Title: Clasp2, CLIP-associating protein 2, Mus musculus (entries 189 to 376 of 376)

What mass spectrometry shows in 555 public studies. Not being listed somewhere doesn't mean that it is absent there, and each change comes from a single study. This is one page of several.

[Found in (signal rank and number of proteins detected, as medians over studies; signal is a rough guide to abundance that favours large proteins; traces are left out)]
subcutaneous adipose tissue | #3700 of 8700 (1 study)
muscle stem cells | #3100 of 5900 (2 studies, 2400 to 3700)
lung adenocarcinoma cells | #3000 of 5500 (1 study)
small intestine | #2900 of 5200 (1 study)
lineage-negative bone marrow cells | #2600 of 4000 (1 study)
intestinal organoids | #2700 of 4600 (1 study)
peritoneal mast cells | #2800 of 4700 (1 study)
gonadal adipose tissue | #3300 of 6400 (1 study)
quadriceps muscle | #2700 of 4200 (2 studies, 2000 to 3300)
pericytes | #2900 of 5000 (1 study)
J774A.1 cells | #3200 of 5900 (1 study)
gastrocnemius muscle | #2800 of 4700 (2 studies, 2800 to 2900)
subcutaneous white adipose tissue | #3200 of 6100 (3 studies, 3100 to 3800)
pancreatic cancer cells | #3500 of 7100 (1 study)
retinal progenitor cells | #2900 of 4700 (1 study)
blood basophils | #2500 of 3700 (1 study)
AML12 cells | #3100 of 5600 (2 studies, 1900 to 4400)
visceral adipose tissue | #3900 of 8700 (1 study)
macrophages | #3100 of 5500 (2 studies, 2600 to 3600)
large intestine | #3600 of 7300 (1 study)
cecum | #2800 of 4200 (1 study)
lung neutrophils | #2800 of 4200 (1 study)
mIMCD3 cells | #3200 of 5400 (1 study)
C2C12 cells | #3400 of 6100 (2 studies, 3300 to 3500)
epididymal white adipose tissue | #3200 of 5500 (4 studies, 2400 to 4300)
Neuro-2a cells | #3700 of 7200 (2 studies, 3500 to 3900)
CLU177 cells | #2800 of 4100 (1 study)
stomach | #3900 of 7700 (3 studies, 3000 to 4700)
liver | #3600 of 6400 (29 studies, middle half 2700 to 4100)
distal colon | #3600 of 6000 (1 study)
pelvis | #3600 of 6100 (1 study)
marginal zone B cells | #3300 of 4900 (1 study)
ileum | #3600 of 6100 (1 study)
splenic marginal zone B cells | #3300 of 4900 (1 study)
cardiac outflow tract | #3700 of 6200 (1 study)
proximal colon | #3700 of 5900 (1 study)
hematopoietic progenitor cells | #4000 of 6600 (1 study)
forearm bone | #3900 of 6400 (1 study)
iKras PDAC cells | #3600 of 5100 (1 study)
pancreas | #4400 of 7400 (2 studies, 4200 to 4500)
colon epithelium (Mus musculus with Citrobacter rodentium) | #4000 of 6300 (1 study)
intestine | #4900 of 7800 (2 studies, 4800 to 5000)
intestinal epithelial cells | #4700 of 7300 (1 study)

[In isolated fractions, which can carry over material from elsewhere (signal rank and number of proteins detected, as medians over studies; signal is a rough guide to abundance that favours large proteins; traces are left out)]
brain, membranes | #200 of 3900 (3 studies, 180 to 900)
cerebral cortex, synaptic fraction | #160 of 1700 (1 study)
spinal cord, insoluble fraction | #280 of 3800 (1 study)
brain, synaptoneurosomes | #330 of 4300 (1 study)
hippocampus, FACS-sorted mossy fiber synaptosomes | #280 of 2400 (1 study)
brain, synaptic vesicles | #330 of 3100 (1 study)
brain, peptide fraction (molecular weight cut-off filtrate) | #160 of 630 (1 study)
cerebral cortex, synaptoneurosomes | #470 of 5500 (2 studies, 290 to 660)
cerebral cortex, synaptosomes | #550 of 6400 (2 studies, 280 to 820)
hippocampus, autophagic vesicles | #320 of 1800 (1 study)
hippocampus, cytosol | #720 of 7800 (1 study)
brain and spinal cord, myelin | #610 of 4400 (1 study)
cerebral cortex, cytosol | #920 of 8200 (1 study)
MH-S cells, extracellular vesicles | #700 of 4300 (1 study)
hippocampus, synaptosomes | #770 of 4800 (5 studies, 290 to 920)
brain, extracellular vesicles | #680 of 3700 (1 study)
bone marrow-derived dendritic cells, phagosomes | #540 of 2300 (1 study)
embryonic stem cells, mitotic chromosomes | #640 of 3100 (1 study)
striatum, synaptic membranes | #630 of 3000 (1 study)
striatum, synaptosomes | #1100 of 7800 (1 study)
brain, synaptosomes | #510 of 1800 (1 study)
brain, mitochondria | #640 of 2700 (2 studies, 530 to 760)
heart left ventricle, soluble fraction | #940 of 5500 (1 study)
synaptosomes | #700 of 3000 (1 study)
cerebellum, synaptic membranes | #770 of 3000 (1 study)
prefrontal cortex, synaptic membranes | #800 of 3100 (1 study)
frontal cortex, synaptosomes | #800 of 3000 (1 study)
striatum synaptosomes, synaptosomes | #740 of 2500 (1 study)
hippocampus, synaptic membranes | #850 of 2900 (1 study)
inferior colliculus, synaptosome-enriched P2 fraction | #1200 of 4700 (1 study)
heart, membranes | #1200 of 4900 (1 study)
pluripotent stem cells, chromatin | #1300 of 5600 (1 study)
bone marrow, cytoplasm | #1900 of 7300 (1 study)

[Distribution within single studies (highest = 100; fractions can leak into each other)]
brain 100, kidney 33, liver 21
microglia 100, cultured microglia 39, BV-2 cells 12
brain 100, kidney 24, liver 24
brain 100, spleen 29, lung 29, skeletal muscle 27, down to liver 12
dorsal spinal cord 100, sciatic nerve 57, dorsal root ganglion 40, paw skin 17
fractions of neural stem cells: cytosol 100, whole 74, nucleus 39
fractions of 4T1 cells: large extracellular vesicles 100, 2800 g pellet 59, small extracellular vesicles 55, blebbisomes 54, down to motile vesicles 15

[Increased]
blastocyst vs full-grown oocyte — blastocysts from C57BL/6J female x PWK/PhJ male mice, cultured in vitro from 8-cell embryos vs full-grown oocytes of C57BL/6J female mice — 1.8× (n=2)
Fa2h knockout vs wild type, at 13 months of age — myelin purified from brains of mice — 1.7× (n=3)
Apc/Smad4 intestinal cancer cachexia vs wild-type littermates, females — liver of C57BL/6N-background mice — 1.6× (n=2)
Apc/Smad4 intestinal cancer cachexia vs wild-type littermates, males — liver of C57BL/6N-background mice — 2× (n=2)
advanced NASH (fibrotic) vs normal — liver of mice — 1.6× (n=8)
4F mini-oocytes (day 21) vs in vivo fully grown oocytes — oocyte-like cells (mini-oocytes) induced in culture from mouse embryonic stem cells vs fully grown oocytes collected from ovaries of mice — 4.7× (n=3)
8F mini-oocytes (day 21) vs in vivo fully grown oocytes — oocyte-like cells (mini-oocytes) induced in culture from mouse embryonic stem cells vs fully grown oocytes collected from ovaries of mice — 3.3× (n=3)
Maea conditional knockout vs wild type — sorted blood reticulocytes of mice — 1.5× (n=3)
Ube2h conditional knockout vs wild type — sorted blood reticulocytes of mice — 1.8× (n=3)
Ypel5 conditional knockout vs wild type — sorted blood reticulocytes of mice — 1.4× (n=3)
Ube2h conditional knockout (Vav1-Cre) vs wild type — sorted blood reticulocytes of mice — 1.8× (n=3)
Maea conditional knockout (Vav1-Cre) vs wild type — sorted blood reticulocytes of mice — 2.2× (n=2)

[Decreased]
DSS colitis day 10 vs healthy — decellularized extracellular matrix of colon from mice — 1.6× (n=5)
2iL to serum/LIF for 3 days vs 2iL — mouse E14Tg2a embryonic stem cells — 1.6× (n=3)
heterozygous Chchd10 mutant knock-in vs wild type — heart tissue of mice — 1.4× (n=4)
AAV wild-type Rbm20 vs PBS, in wild-type mice — hearts of mice — 1.5× (n=4)
Rbm20-R636Q homozygous (DCM) vs wild type, both given PBS — hearts of mice — 1.3× (n=4)
day 4 neutrophils vs day 0 progenitors, control cells — neutrophils differentiated from mouse Hoxb8 cells for 4 days vs mouse Hoxb8 cell-derived progenitors, before differentiation — 1.6× (n=3)
postnatal day 15 vs day 10 — oocytes isolated from mouse ovaries — 3× (n=6)
glutamatergic neuron-specific Fbxo7 knockout vs wild type — synaptic membrane fraction from striatum of mice — 2.4× (n=3)

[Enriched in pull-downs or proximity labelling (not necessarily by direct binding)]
astrocyte TurboID pull-down vs tdTomato control pull-down, both PBS-injected — streptavidin pull-downs of biotinylated proteins from cortex of adult mice with astrocyte-specific AAV expression — 3.9× (n=3)
astrocyte TurboID pull-down vs tdTomato control pull-down, both LPS-injected — streptavidin pull-downs of biotinylated proteins from cortex of adult mice with astrocyte-specific AAV expression — 4.5× (n=3)
anti-RBM5 rabbit antibody pull-down vs no-antibody control, wild type — brain tissue of wild-type and R6/2 Huntington's disease model mice, co-immunoprecipitation — 2.6× (n=4)
Klf2 pull-down vs control pull-down — nuclear extracts of mouse embryonic stem cells incubated with beads — 4.2× (n=2, technical repeats)
HDAC6 pull-down in wild-type vs HDAC6 knockout cells, both infected with influenza A virus — anti-HDAC6 pull-downs from mouse fibroblast cells — 9× (n=3)
Advillin-Cre TurboID vs Cre-negative control, both given biotin water — streptavidin pull-downs from plantar paw skin of adult mice fed biotin water — 18× (n=9)
PSD-targeted TurboID vs no TurboID — streptavidin pull-downs from somatosensory cortex of Tlx3-Cre mice (layer 5 IT neurons) — 3.2× (n=2)
PSD-targeted TurboID vs no TurboID — streptavidin pull-downs from somatosensory cortex of Sim1-Cre mice (layer 5 PT neurons) — 2.9× (n=2)
APEX2 labeling vs APEX2-negative control — streptavidin pull-downs from striatum of adult mice with APEX2 expressed in dopaminergic neurons — quantified only in Str APEX2 (n=4)

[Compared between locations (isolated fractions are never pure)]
MoVes vs large EVs — extracellular vesicles from mouse 4T1 breast cancer cells — 8× lower (n=3)
brain capillary fraction vs whole brain lysate — Mus musculus — 2.1× lower (n=4)
isolated brain endothelial cells vs full brain tissue — Mus musculus — 3.4× lower (n=4)
dorsal spinal cord vs dorsal root ganglia — Mus musculus — 2.5× higher (n=6)
kidney vs brain — Mus musculus — 3.1× lower (n=2)
kidney vs brain — Mus musculus — 4.2× lower (n=2)
kidney vs liver, ZT10 — Mus musculus nuclear extract — 1.6× higher (n=3)
liver vs brain — Mus musculus — 4.7× lower (n=2)
liver vs brain — Mus musculus — 4.2× lower (n=2)
lung vs liver, ZT7 — Mus musculus nuclear extract — 1.9× higher (n=3)
lung vs liver, ZT10 — Mus musculus nuclear extract — 2.3× higher (n=3)
mesangial cells vs endothelial cells — Mus musculus — 1.7× lower (n=5)
nucleus vs whole cell input — mouse neural stem cells — 1.9× lower (n=4)
nucleus vs cytosol — mouse neural stem cells — 2.6× lower (n=4)
TIS vs parental cell lysate — Mus musculus T-cell blasts — 2× higher (n=3)
exosomes vs parental cell lysate — Mus musculus T-cell blasts — 3.1× higher (n=3)

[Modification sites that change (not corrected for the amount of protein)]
S1004 phosphorylation (Q8BRT1): insulin (100 nM, 10 min) vs no insulin, in control cells — mouse 3T3-L1 adipocytes differentiated in culture — 5.3× higher (n=6)
S1004 phosphorylation (Q8BRT1): chronic insulin vs untreated, both insulin-stimulated — mouse 3T3-L1 adipocytes differentiated in culture — 6.5× lower (n=4)
S1005 phosphorylation (Q8BRT1): 4OHT induction of cRAF-ErT2 (2 h) vs non-induced, both with DMSO — Erk1-knockout, Erk2-null mouse embryonic stem cells expressing analogue-sensitive Erk2 Q103A and inducible cRAF-ErT2 — 1.6× higher (n=3)
S1021 phosphorylation (Q8BRT1): insulin stimulation vs no insulin, both untreated — 3T3-L1 adipocytes differentiated in culture from fibroblasts — quantified only in control insulin (n=4)
S1029 phosphorylation (O75122): 4OHT induction of cRAF-ErT2 (2 h) vs non-induced, both with DMSO — Erk1-knockout, Erk2-null mouse embryonic stem cells expressing analogue-sensitive Erk2 Q103A and inducible cRAF-ErT2 — 2.5× higher (n=3)
S1029 phosphorylation (O75122): 1-NM-PP1 vs DMSO pretreatment, both with 4OHT induction — Erk1-knockout, Erk2-null mouse embryonic stem cells expressing analogue-sensitive Erk2 Q103A and inducible cRAF-ErT2 — 1.8× lower (n=3)
S1273 phosphorylation (Q8BRT1): high KCl (56 mM, 5 min) vs low KCl (5.6 mM, 5 min) — cultured hippocampal neurons from mouse embryos (DIV21) — 2.6× higher (n=4)
S14 phosphorylation (Q8BRT1): quizartinib (24 h) vs untreated — mouse Ba/F3 cells expressing FLT3-ITD with the insertion in the juxtamembrane domain — 1.8× lower (n=4)
S20 phosphorylation (Q8BRT1): 5 min of epiblast-like cell induction vs untreated — mouse embryonic stem cells (E14TG2a) differentiated towards epiblast-like cells — 5.1× lower (n=4)
S20 phosphorylation (Q8BRT1): 24 h of epiblast-like cell induction vs untreated — mouse embryonic stem cells (E14TG2a) differentiated towards epiblast-like cells — 3.5× lower (n=4)
S20 phosphorylation (Q8BRT1): 72 h of epiblast-like cell induction vs untreated — mouse embryonic stem cells (E14TG2a) differentiated towards epiblast-like cells — 4× lower (n=4)
S316 phosphorylation (Q8BRT1): pilocarpine-induced status epilepticus vs mock treatment, both 4 h after, diazepam given to both — hippocampus of adult male C57BL/6N mice — 1.3× lower (n=4)
S319 phosphorylation (Q8BRT1): JAK2 V617F vs wild-type JAK2, both untreated — mouse Ba/F3 pro-B cells expressing JAK2 — 1.6× lower (n=4)
S319 phosphorylation (Q8BRT1): MEK inhibitor vs DMSO — mouse Ba/F3 pro-B cells expressing JAK2 V617F — 1.8× lower (n=4)
S319 phosphorylation (Q8BRT1): Ybx1 shRNA knockdown vs non-targeting shRNA — mouse Ba/F3 pro-B cells expressing JAK2 V617F — 1.7× lower (n=4)
S319 phosphorylation (Q8BRT1): wild-type ULK1 vs kinase-dead ULK1 — mouse embryonic fibroblast lysate immobilized on beads, on-bead in vitro kinase assay — 19× lower (n=3)
S319 phosphorylation (Q8BRT1): pilocarpine-induced status epilepticus vs mock treatment, both 4 h after, diazepam given to both — hippocampus of adult male C57BL/6N mice — 1.3× lower (n=4)
S323 phosphorylation (O75122): 4OHT induction of cRAF-ErT2 (2 h) vs non-induced, both with DMSO — Erk1-knockout, Erk2-null mouse embryonic stem cells expressing analogue-sensitive Erk2 Q103A and inducible cRAF-ErT2 — 1.7× lower (n=3)
S326 phosphorylation (O75122): 4OHT induction of cRAF-ErT2 (2 h) vs non-induced, both with DMSO — Erk1-knockout, Erk2-null mouse embryonic stem cells expressing analogue-sensitive Erk2 Q103A and inducible cRAF-ErT2 — 1.7× lower (n=3)
S331 phosphorylation (Q8BRT1): p38a deletion (4-hydroxytamoxifen) vs ethanol vehicle — mouse mammary tumour cells with a conditional p38a (Mapk14) allele, SILAC-labelled cultures, phosphopeptide-enriched — 1.5× lower (n=7)
S333 phosphorylation (Q8BRT1): 24 h of epiblast-like cell induction vs untreated — mouse embryonic stem cells (E14TG2a) differentiated towards epiblast-like cells — 3.1× higher (n=4)
S333 phosphorylation (Q8BRT1): 72 h of epiblast-like cell induction vs untreated — mouse embryonic stem cells (E14TG2a) differentiated towards epiblast-like cells — 4.3× higher (n=4)
S336 phosphorylation (Q8BRT1): ruxolitinib and EPO vs EPO alone, wild-type JAK2 — mouse Ba/F3 pro-B cells expressing JAK2 — quantified only in WT RUX+EPO (n=4)
S376 phosphorylation (Q8BRT1): 32 °C vs 37 °C, both in 350 mOsm/l medium — quiescent primary lung fibroblasts from mice, grown to confluence in culture — 1.6× lower (n=2)
S376 phosphorylation (Q8BRT1): day 3 vs day 1 after plating, Erk1 R84H — mouse NIH3T3 cell clones stably expressing human Erk1 — 4.5× lower (n=3)
S413 phosphorylation (Q8BRT1): high KCl (56 mM, 5 min) vs low KCl (5.6 mM, 5 min) — cultured hippocampal neurons from mouse embryos (DIV21) — 1.7× higher (n=4)
S436 phosphorylation (Q8BRT1): TrkC D240A;D242A knock-in vs wild type — cortex of 4-6 week-old mice — 1.4× higher (n=4)
S461 phosphorylation (Q8BRT1): LY2090314 (100 nM, 20 min) vs DMSO — mouse 3T3-L1 adipocytes differentiated in culture — quantified only in DMSO control (n=4)
S461 phosphorylation (Q8BRT1): 5 min of epiblast-like cell induction vs untreated — mouse embryonic stem cells (E14TG2a) differentiated towards epiblast-like cells — 6.2× higher (n=4)
S461 phosphorylation (Q8BRT1): 30 min of epiblast-like cell induction vs untreated — mouse embryonic stem cells (E14TG2a) differentiated towards epiblast-like cells — 7.6× higher (n=4)
S461 phosphorylation (Q8BRT1): 1 h of epiblast-like cell induction vs untreated — mouse embryonic stem cells (E14TG2a) differentiated towards epiblast-like cells — 8× higher (n=4)
S461 phosphorylation (Q8BRT1): 6 h of epiblast-like cell induction vs untreated — mouse embryonic stem cells (E14TG2a) differentiated towards epiblast-like cells — 16× higher (n=4)
S461 phosphorylation (Q8BRT1): 72 h of epiblast-like cell induction vs untreated — mouse embryonic stem cells (E14TG2a) differentiated towards epiblast-like cells — 11× higher (n=4)
S465 phosphorylation (Q8BRT1): 6 h of epiblast-like cell induction vs untreated — mouse embryonic stem cells (E14TG2a) differentiated towards epiblast-like cells — 7.8× higher (n=4)
S465 phosphorylation (Q8BRT1): 72 h of epiblast-like cell induction vs untreated — mouse embryonic stem cells (E14TG2a) differentiated towards epiblast-like cells — 5× higher (n=4)
S465 phosphorylation (Q8BRT1): day 3 vs day 1 after plating, Erk1 R84H — mouse NIH3T3 cell clones stably expressing human Erk1 — 12× lower (n=3)
S495 phosphorylation (Q8BRT1): ruxolitinib and EPO vs EPO alone, wild-type JAK2 — mouse Ba/F3 pro-B cells expressing JAK2 — 2.3× lower (n=4)
S531 phosphorylation (Q8BRT1): chronic insulin vs untreated, both insulin-stimulated — mouse 3T3-L1 adipocytes differentiated in culture — 2.1× lower (n=4)
S531 phosphorylation (Q8BRT1): Ybx1 shRNA knockdown vs non-targeting shRNA — mouse Ba/F3 pro-B cells expressing JAK2 V617F — 1.7× lower (n=4)
S531 phosphorylation (Q8BRT1): HBSS starvation (1 h) vs fed DMEM, in ULK1-re-expressing cells — ULK1/ULK2 double knockout mouse embryonic fibroblasts — 1.6× higher (n=5)
S531 phosphorylation (Q8BRT1): high KCl (56 mM, 5 min) vs low KCl (5.6 mM, 5 min) — cultured hippocampal neurons from mouse embryos (DIV21) — 1.5× lower (n=4)
S531 and/or S535 phosphorylation (Q8BRT1): LY2090314 (100 nM, 20 min) vs DMSO — mouse 3T3-L1 adipocytes differentiated in culture — 55× lower (n=4)
S535 phosphorylation (Q8BRT1): chronic insulin vs untreated, both insulin-stimulated — mouse 3T3-L1 adipocytes differentiated in culture — 2.3× lower (n=4)
S535 phosphorylation (Q8BRT1): 32 °C vs 37 °C, both in 350 mOsm/l medium — quiescent primary lung fibroblasts from mice, grown to confluence in culture — 1.3× lower (n=2)
S542 phosphorylation (Q8BRT1): JAK2 V617F vs wild-type JAK2, both untreated — mouse Ba/F3 pro-B cells expressing JAK2 — 2.5× lower (n=4)
S542 phosphorylation (Q8BRT1): EPO vs untreated, wild-type JAK2 — mouse Ba/F3 pro-B cells expressing JAK2 — 2.8× lower (n=4)
S542 phosphorylation (Q8BRT1): ruxolitinib and EPO vs EPO alone, wild-type JAK2 — mouse Ba/F3 pro-B cells expressing JAK2 — 1.5× higher (n=4)
S543 phosphorylation (Q8BRT1): HBSS starvation (1 h) vs fed DMEM, in ULK1-re-expressing cells — ULK1/ULK2 double knockout mouse embryonic fibroblasts — 1.7× higher (n=5)
S547 phosphorylation (Q8BRT1): JAK2 V617F vs wild-type JAK2, both untreated — mouse Ba/F3 pro-B cells expressing JAK2 — 4.4× lower (n=4)
S547 phosphorylation (Q8BRT1): EPO vs untreated, wild-type JAK2 — mouse Ba/F3 pro-B cells expressing JAK2 — 3.8× lower (n=4)
S547 phosphorylation (Q8BRT1): ruxolitinib and EPO vs EPO alone, wild-type JAK2 — mouse Ba/F3 pro-B cells expressing JAK2 — 2.9× higher (n=4)
S570 phosphorylation (Q8BRT1): etoposide (0.5 µM, 4 h) vs untreated — mouse embryonic stem cells grown in SILAC medium — 1.8× higher (n=2)
S570 phosphorylation (Q8BRT1): high KCl (56 mM, 5 min) vs low KCl (5.6 mM, 5 min) — cultured hippocampal neurons from mouse embryos (DIV21) — 1.4× lower (n=4)
S614 phosphorylation (Q8BRT1): TrkC D240A;D242A knock-in vs wild type — cortex of 4-6 week-old mice — 1.4× lower (n=4)
S884 phosphorylation (Q8BRT1): insulin stimulation vs no insulin, both untreated — 3T3-L1 adipocytes differentiated in culture from fibroblasts — quantified only in control insulin (n=4)
S944 phosphorylation (Q8BRT1): cisplatin (5 µM, 4 h) vs untreated — mouse embryonic stem cells grown in SILAC medium — 1.5× lower (n=6)
S947 phosphorylation (Q8BRT1): JAK2 V617F vs wild-type JAK2, both untreated — mouse Ba/F3 pro-B cells expressing JAK2 — 1.6× lower (n=4)
S947 phosphorylation (Q8BRT1): Ybx1 shRNA knockdown vs non-targeting shRNA — mouse Ba/F3 pro-B cells expressing JAK2 V617F — 1.8× lower (n=4)
S947 phosphorylation (Q8BRT1): HBSS starvation (1 h) vs fed DMEM, in ULK1-re-expressing cells — ULK1/ULK2 double knockout mouse embryonic fibroblasts — 1.5× higher (n=5)
S947 phosphorylation (Q8BRT1): 72 h of epiblast-like cell induction vs untreated — mouse embryonic stem cells (E14TG2a) differentiated towards epiblast-like cells — 4× lower (n=4)